== Sus scrofa NACA (NAC-A/B domain-containing protein) ==

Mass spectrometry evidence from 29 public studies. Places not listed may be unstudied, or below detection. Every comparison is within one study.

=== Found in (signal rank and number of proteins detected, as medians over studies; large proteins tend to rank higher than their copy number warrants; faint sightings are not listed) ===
- pancreatic ductal organoids: no. 320 of 8300 (1 study)
- left ventricle: no. 270 of 5000 (1 study)
- left atrium: no. 290 of 5200 (1 study)
- fermented sausage (Sus scrofa with Lactococcus lactis): no. 180 of 1900 (1 study)
- right ventricle: no. 290 of 5000 (1 study)
- IPEC-J2 cells: no. 210 of 2000 (1 study)
- right atrium: no. 360 of 5200 (1 study)
- pancreas: no. 430 of 6500 (2 studies, 290 to 580)
- IPEC-J2 cells (Sus scrofa with Salmonella enterica): no. 280 of 2100 (1 study)
- skeletal muscle: no. 390 of 1900 (2 studies, 360 to 410)
- peripheral blood mononuclear cells: no. 530 of 2800 (1 study)
- cecum: no. 630 of 3500 (1 study)
- lung: no. 730 of 4200 (2 studies, 480 to 980)
- airway leukocytes: no. 580 of 2400 (1 study)
- lung lower lobe: no. 700 of 3200 (1 study)
- lung upper lobe: no. 680 of 2900 (1 study)
- lung: no. 860 of 4600 (1 study)
- liver: no. 800 of 3700 (2 studies, 600 to 990)
- skeletal muscle: no. 370 of 780 (1 study)
- heart: no. 650 of 2400 (1 study)
- proximal colon: no. 810 of 3500 (1 study)
- breast: no. 660 of 2200 (1 study)
- jejunum: no. 930 of 3500 (1 study)
- distal colon: no. 900 of 3200 (1 study)
- anterior pituitary cells: no. 1300 of 6400 (1 study)
- granulosa cells: no. 970 of 3100 (1 study)
- artery: no. 810 of 2100 (1 study)
- endometrium: no. 1300 of 5100 (1 study)
- heart left ventricle: no. 880 of 2400 (2 studies, 560 to 1200)
- small intestine submucosa: no. 690 of 1300 (1 study)
- stomach pylorus: no. 1100 of 3000 (1 study)
- cerebral cortex: no. 1400 of 4600 (1 study)
- duodenum: no. 1300 of 3500 (1 study)
- heart: no. 880 of 1400 (1 study)
- stomach fundus: no. 1200 of 2400 (1 study)
- vocal fold: no. 960 of 1600 (1 study)
- kidney: no. 1400 of 3300 (1 study)
- ileum: no. 1500 of 3300 (1 study)
- caudate nucleus: no. 2400 of 5100 (1 study)

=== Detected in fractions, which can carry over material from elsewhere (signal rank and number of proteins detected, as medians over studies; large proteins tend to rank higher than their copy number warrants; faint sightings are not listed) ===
- small intestine, decellularized extracellular matrix: no. 97 of 730 (1 study)
- small intestine, extracellular matrix: no. 190 of 700 (1 study)
- stomach, decellularized extracellular matrix: no. 190 of 660 (1 study)
- liver, microsomes: no. 340 of 1800 (1 study)